Title: pglY (ATPase PglY), Streptomyces coelicolor

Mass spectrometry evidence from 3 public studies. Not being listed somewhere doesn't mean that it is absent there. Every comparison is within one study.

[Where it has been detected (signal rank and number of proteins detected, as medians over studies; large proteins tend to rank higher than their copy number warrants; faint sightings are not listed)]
* cultured cells — #700 of 2000 (3 studies, 620 to 1200)

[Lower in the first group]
* Streptomyces coelicolor colonies grown on SFM agar | strain 2H1A vs wild type | 1.7× (n=3)
* Streptomyces coelicolor colonies grown on SFM agar | strain 2H1I vs wild type | 2.1× (n=3)
* Streptomyces coelicolor colonies grown on SFM agar | strain 8H1B vs wild type | 1.9× (n=3)
* Streptomyces coelicolor colonies grown on SFM agar | strain 9H1A vs wild type | 2.3× (n=3)
* Streptomyces coelicolor colonies grown on SFM agar | strain 9H1B vs wild type | 2.2× (n=3)